# TG 17:0_14:0_17:0

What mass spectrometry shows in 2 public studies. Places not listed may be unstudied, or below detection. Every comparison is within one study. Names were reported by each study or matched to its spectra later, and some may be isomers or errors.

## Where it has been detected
• blood plasma (Homo sapiens); 1 study
• lung (Mus musculus); 1 study
• lung (Mus musculus with Mycobacterium tuberculosis); 1 study